**Cupriavidus metallidurans Acyl-CoA dehydrogenase (Rmet_0385)**

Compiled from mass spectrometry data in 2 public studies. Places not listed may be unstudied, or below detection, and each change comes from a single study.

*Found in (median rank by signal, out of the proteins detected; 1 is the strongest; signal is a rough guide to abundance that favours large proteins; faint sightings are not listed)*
- cultured cells [no. 490 of 1900 (2 studies, 350 to 630)]

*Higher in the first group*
- copper ions (3 days) vs untreated, in Cupriavidus metallidurans CH34 cells in mineral water: 2.9x (n=3)
- copper ions (4 days) vs untreated, in Cupriavidus metallidurans CH34 cells in mineral water: 2.2x (n=3)

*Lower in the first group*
- copper (24 h) vs untreated, in Cupriavidus metallidurans CH34 cells in mineral water: 2.5x (n=3)